groEL (Chaperonin GroEL) in Escherichia coli

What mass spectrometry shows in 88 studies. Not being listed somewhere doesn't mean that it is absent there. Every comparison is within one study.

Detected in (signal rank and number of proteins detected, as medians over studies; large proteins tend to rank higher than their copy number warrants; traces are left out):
• cultured cells (Escherichia coli with Piromyces finnis)	rank 7 of 1600 (1 study)
• adhered cells	rank 7 of 1000 (1 study)
• cultured cells	rank 10 of 1600 (66 studies, middle half 5 to 27)
• cultured cells (Escherichia coli with Escherichia virus T7)	rank 14 of 2700 (1 study)
• cultured cells (Escherichia coli with Eggerthella lenta)	rank 11 of 1300 (1 study)
• cultured cells (Escherichia coli with Escherichia phage hildybeyeler)	rank 16 of 2400 (1 study)
• biofilm	rank 32 of 2100 (2 studies, 19 to 45)
• SNU-C5 cells (Homo sapiens with Escherichia coli)	rank 1800 of 9100 (1 study)

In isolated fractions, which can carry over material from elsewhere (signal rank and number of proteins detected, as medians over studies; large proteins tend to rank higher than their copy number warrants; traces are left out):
• cultured cells, 20S particles	rank 1 of 1100 (1 study)
• cultured cells, membrane vesicles, gradient fraction 2	rank 2 of 760 (1 study)
• culture medium (Escherichia phage lambda with Escherichia coli)	rank 4 of 1500 (1 study)
• cultured cells, inclusion bodies	rank 4 of 1100 (1 study)
• cultured cells, Tris-soluble fraction	rank 6 of 830 (1 study)
• cultured cells, membrane vesicles, gradient fraction 3	rank 9 of 1600 (1 study)
• cultured cells, biomineralized gold nanoparticles	rank 6 of 230 (1 study)
• cultured cells, 30S ribosomal particles	rank 13 of 1000 (1 study)
• cultured cells, 40S particles	rank 13 of 1000 (1 study)
• cultured cells, soluble high molecular weight fraction	rank 21 of 1800 (1 study)
• cultured cells, protein aggregates	rank 33 of 2400 (1 study)
• cultured cells, soluble fraction	rank 47 of 2100 (1 study)
• cultured cells, membrane vesicles, gradient fraction 11	rank 46 of 1900 (1 study)
• colony biofilm, outer membrane and extracellular matrix	rank 34 of 610 (1 study)
• cultured cells, insoluble fraction	rank 56 of 1500 (4 studies, 6 to 130)
• cultured cells, outer membrane vesicles	rank 22 of 210 (1 study)
• cultured cells, 50S ribosomal particles	rank 45 of 860 (1 study)
• cultured cells, membranes	rank 64 of 1600 (2 studies, 39 to 88)
• cultured cells, Tris/Triton X-100-soluble fraction	rank 66 of 820 (1 study)
• cultured cells, OOPS interphase	rank 79 of 1100 (1 study)
• cultured cells, ribosomes	rank 56 of 460 (2 studies, 51 to 62)
• cultured cells, extracellular vesicles	rank 74 of 660 (2 studies, 42 to 100)
• cultured cells, Tris/SDS-soluble fraction	rank 83 of 650 (1 study)
• cultured cells, membrane vesicles, gradient fraction 8	rank 150 of 2000 (1 study)
• cultured cells, membrane vesicles, gradient fraction 7	rank 180 of 2000 (1 study)
• cultured cells, membrane vesicles, gradient fraction 5	rank 200 of 2000 (1 study)
• cultured cells, membrane vesicles, gradient fraction 4	rank 200 of 2000 (1 study)
• cultured cells, membrane vesicles, gradient fraction 6	rank 230 of 2000 (1 study)
• cultured cells, 50S ribosomal subunits	rank 140 of 560 (1 study)

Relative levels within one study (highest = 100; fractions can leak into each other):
• fractions of cultured cells: membrane vesicles, gradient fraction 2 100, membrane vesicles, gradient fraction 3 26, membranes 11, membrane vesicles, gradient fraction 11 9, down to membrane vesicles, gradient fraction 6 4
• fractions of cultured cells: Tris-soluble fraction 100, Tris/Triton X-100-soluble fraction 51, Tris/SDS-soluble fraction 24

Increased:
• Escherichia coli MG1655 cells grown in LB; dnaKJ deletion vs wild type: 7.8-fold (n=2)
• Escherichia coli MG1655 cells grown in LB; dnaKJ and lon deletion vs wild type: 9.4-fold (n=2)
• Escherichia coli BW25113 cultures carrying the pMW118 vector; ssrA deletion vs wild type, both with pMW118 vector: 1.6-fold (n=3)
• Escherichia coli MG1655 cultures; CP4-57 prophage deletion vs wild type, mid-log in LB: 1.5-fold (n=3)
• Escherichia coli K-12 cells; editing-deficient IleRS vs wild-type IleRS, both with clpB deletion and valine added: 4.5-fold (n=4)
• Escherichia coli K-12 cells; editing-deficient IleRS vs wild-type IleRS, both with clpB deletion and norvaline added: 3.3-fold (n=4)
• Escherichia coli K-12 cells; valine added vs no addition, editing-deficient IleRS with clpB deletion: 3.5-fold (n=4)
• Escherichia coli K-12 cells; norvaline added vs no addition, editing-deficient IleRS with clpB deletion: 3.2-fold (n=4); this study has 2 more such comparisons
• Escherichia coli W3110 Δrha cells carrying a rhamnose-inducible expression vector, grown in LB; periplasmic hGH production (DsbA signal peptide) vs empty vector: 1.8-fold (n=3)
• Escherichia coli W3110 Δrha cells carrying a rhamnose-inducible expression vector, grown in LB; periplasmic hGH production (PhoA signal peptide) vs empty vector: 1.9-fold (n=3)
• Escherichia coli K-12 DH5α cells grown in M9LB medium; early stationary phase vs exponential phase: 1.8-fold (n=3)
• OOPS interphase (protein-RNA adducts) from UV-cross-linked Escherichia coli K-12 DH5α cells grown in M9LB medium; early stationary phase vs exponential phase: 1.5-fold (n=3)
• OOPS interphase (protein-RNA adducts) from UV-cross-linked Escherichia coli cells; RNase digestion vs no RNase: 1.8-fold (n=4)
• Escherichia coli K-12 MG1655 cultures; lon E240K suppressor vs rnpA49 parent, both at 30 C: 1.3-fold (n=2)
• Escherichia coli K-12 MG1655 cultures; lon E240K suppressor vs rnpA49 parent, both at 40 C: 1.5-fold (n=2)
• Escherichia coli BLR(DE3) cells grown in Luria Bertani broth; stationary phase (22 h) vs exponential phase (3 h): 1.9-fold (n=5)
• human SNU-C5 colorectal cancer cells; EPEC-0 infection (2 h) vs uninfected: 9.7-fold (n=2)
• human SNU-C5 colorectal cancer cells; EPEC-1 infection (2 h) vs uninfected: 53-fold (n=2)
• human SNU-C5 colorectal cancer cells; EPEC-2 infection (2 h) vs uninfected: 45-fold (n=2)
• human SNU-C5 colorectal cancer cells; EPEC-1 TirAA infection (2 h) vs uninfected: 63-fold (n=2)

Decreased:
• Escherichia coli K-12 cells growing in LB; 90 min outgrowth vs stationary phase (0 min): 1.5-fold (n=2)
• Escherichia coli ATCC 25922 grown to early stationary phase in Mueller-Hinton broth; nitroxoline-resistant mutant M10 vs wild type: 2.3-fold (n=4)
• Escherichia coli K-12 MG1655 cultures in minimal medium; 0.95 mM glyphosate from start (chronic) vs vehicle control: 2-fold (n=3)

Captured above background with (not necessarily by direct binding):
• photoaffinity probe streptavidin pull-downs from Escherichia coli K-12 lysate; phosphohistidine analog probe pull-down vs methyl control probe pull-down: 3.3-fold (n=3)

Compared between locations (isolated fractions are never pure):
• Escherichia coli K-12 MG1655 cells grown in LB to early stationary phase; Tris/SDS-soluble fraction vs Tris-soluble fraction: 3.7-fold lower (n=3)